# Mus musculus Camkk1, Calcium/calmodulin-dependent protein kinase kinase 1

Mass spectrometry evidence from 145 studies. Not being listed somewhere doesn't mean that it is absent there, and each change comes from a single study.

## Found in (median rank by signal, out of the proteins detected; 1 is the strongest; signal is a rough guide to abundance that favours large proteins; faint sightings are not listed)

  primary neurons [no. 1300 of 9200 (1 study)]
  midbrain [no. 1200 of 5100 (1 study)]
  nucleus accumbens [no. 1200 of 5400 (1 study)]
  thalamus [no. 2100 of 8800 (1 study)]
  dentate gyrus [no. 1500 of 3800 (2 studies, 1100 to 2000)]
  striatum [no. 1900 of 5700 (7 studies, 1300 to 2200)]
  spinal cord [no. 1500 of 3400 (4 studies, 1300 to 2300)]
  frontal cortex [no. 1900 of 5400 (2 studies, 1500 to 2200)]
  hippocampus [no. 1700 of 4500 (35 studies, middle half 1500 to 2200)]
  cerebral cortex [no. 2100 of 6500 (10 studies, middle half 1600 to 2400)]
  brain [no. 2000 of 5300 (36 studies, middle half 1600 to 2200)]
  corpus callosum [no. 1900 of 5100 (2 studies)]
  prefrontal cortex [no. 2100 of 5600 (4 studies, 1200 to 3000)]
  olfactory bulb [no. 2100 of 5200 (2 studies, 2000 to 2200)]
  hypothalamus [no. 2300 of 6200 (6 studies, 1500 to 3100)]
  cultured hippocampal neurons [no. 2000 of 4400 (1 study)]
  cortex [no. 2300 of 5400 (2 studies)]
  NIH-3T3 cells [no. 2400 of 6200 (2 studies)]
  ventral tegmental area [no. 1800 of 3200 (1 study)]
  dentate gyrus granule cell layer [no. 2000 of 3700 (1 study)]
  medial prefrontal cortex [no. 1600 of 2400 (1 study)]
  forebrain excitatory neurons [no. 2300 of 4700 (1 study)]
  peripheral nerve [no. 1900 of 2900 (1 study)]
  cerebellum [no. 3000 of 6600 (3 studies, 2700 to 3900)]
  retina [no. 3300 of 7500 (2 studies, 2400 to 4300)]
  ML-1 cells [no. 3300 of 7000 (1 study)]
  sciatic nerve [no. 3300 of 6700 (4 studies, 1800 to 4100)]
  cortical neurons [no. 3600 of 7700 (2 studies, 2900 to 4200)]
  hippocampal neurons [no. 3500 of 7300 (2 studies, 2800 to 4100)]
  primary myoblasts [no. 3200 of 6000 (1 study)]
  hippocampal CA pyramidal cell layer [no. 2600 of 3800 (1 study)]
  MIN6 cells [no. 4200 of 8300 (1 study)]
  CD8+ T cells [no. 4000 of 7200 (2 studies, 3900 to 4000)]
  dorsal root ganglion [no. 4500 of 8800 (2 studies, 4300 to 4700)]
  paw skin [no. 4000 of 6900 (2 studies, 3700 to 4300)]
  embryo head [no. 4300 of 7400 (1 study)]
  MutuDC cells [no. 4000 of 6400 (1 study)]
  embryonic fibroblasts [no. 4400 of 7700 (3 studies, 3800 to 4400)]
  liver [no. 5100 of 11000 (1 study)]
  mast cells [no. 4100 of 6600 (1 study)]
  kidney [no. 5400 of 11000 (1 study)]
  forebrain [no. 5000 of 7600 (1 study)]

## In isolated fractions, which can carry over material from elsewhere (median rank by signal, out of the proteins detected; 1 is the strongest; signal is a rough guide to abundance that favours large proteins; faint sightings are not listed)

  hippocampus, cytosol [no. 860 of 7800 (1 study)]
  cerebral cortex, cytosol [no. 1100 of 8200 (1 study)]
  cerebral cortex, synaptosomes [no. 2100 of 8100 (1 study)]
  cerebral cortex, synaptoneurosomes [no. 2200 of 8600 (1 study)]
  hippocampus, synaptosomes [no. 2200 of 8100 (1 study)]
  striatum, synaptosomes [no. 2200 of 7800 (1 study)]

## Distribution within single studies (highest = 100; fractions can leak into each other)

  brain 100, liver 22, kidney 19
  brain 100, stomach 17
  dorsal spinal cord 100, sciatic nerve 38, paw skin 29, dorsal root ganglion 25
  hippocampus 100, frontal cortex 90, tectum 78, septum 68, down to cerebellum 34

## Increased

  TLR9 ligand added vs none, in wild-type B cells stimulated with anti-IgM and anti-CD40 — splenic CD23+ B cells from mice, purified and stimulated in vitro — 1.6-fold (n=4)
  TLR9 ligand added vs none, in Rock1 knockout B cells stimulated with anti-IgM and anti-CD40 — splenic CD23+ B cells from mice, purified and stimulated in vitro — 1.5-fold (n=4)
  Compound 27 Elovl1 inhibitor (5 days) vs vehicle — cytoplasmic fraction of bone marrow cells from INR leukemic mice co-cultured with bone marrow endothelial cells — 1.8-fold (n=3)
  4 weeks vs 1 week of age — brain of C57BL/6J mice — 2.5-fold (n=9)
  14-week-old vs 4-week-old females — sciatic nerve of C57BL/6J mice — 1.6-fold (n=3)

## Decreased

  day 3 vs day 0 of reprogramming, CYLD-deficient — mouse embryonic fibroblasts and early iPSC colonies during reprogramming with Yamanaka factors — 2-fold (n=3)
  IgE and IL-33 vs untreated — cultured primary mouse mast cells — 1.5-fold (n=4)
  Ndufs4 knockout vs non-targeting control — allograft tumors of mouse melanoma cells grown in C57BL/6 mice — 1.4-fold (n=4)
  Erk1 R84H vs wild-type Erk1, day 1 — NIH3T3 mouse fibroblast stable clones expressing human Erk1 — 2.6-fold (n=3)
  Erk1 R84H vs wild-type Erk1, day 3 — NIH3T3 mouse fibroblast stable clones expressing human Erk1 — 2.2-fold (n=3)
  spared nerve injury vs sham surgery, 14 days after — sciatic nerve of 4-week-old female mice — 1.5-fold (n=5)
  spared nerve injury vs sham surgery, 14 days after — sciatic nerve of 4-week-old male mice — 1.6-fold (n=6)

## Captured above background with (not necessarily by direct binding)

  BIN1 isoform 1-TurboID vs cytosolic TurboID proximity labeling — streptavidin pull-downs of TurboID-biotinylated proteins from hippocampus-cortex of adult C57BL/6J mice expressing TurboID in neurons after 5 days of biotin in drinking water — 2.6-fold (n=9)

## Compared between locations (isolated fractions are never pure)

  cerebellum vs frontal cortex — Mus musculus — 2.5-fold lower (n=8)
  dorsal spinal cord vs dorsal root ganglia — Mus musculus — 4.1-fold higher (n=6)
  kidney vs brain — Mus musculus — 5.3-fold lower (n=2)
  liver vs brain — Mus musculus — 4.7-fold lower (n=2)

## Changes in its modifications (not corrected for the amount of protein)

  S458 phosphorylation (Q8VBY2): dexamethasone vs untreated, both insulin-stimulated — mouse 3T3-L1 adipocytes differentiated in culture — 1.9-fold higher (n=4)
  S458 phosphorylation (Q8VBY2): dexamethasone vs untreated, both unstimulated — mouse 3T3-L1 adipocytes differentiated in culture — 2.3-fold higher (n=4)
  S458 phosphorylation (Q8VBY2): low dose SKF vs vehicle — striatum of mice — 5.5-fold higher (n=4)
  S52 phosphorylation (Q8VBY2): norepinephrine (30 min) vs untreated — isolated pancreatic islets of mice — 1.4-fold lower (n=3)
  S74 phosphorylation (Q8VBY2): norepinephrine (30 min) vs untreated — isolated pancreatic islets of mice — 1.5-fold lower (n=3)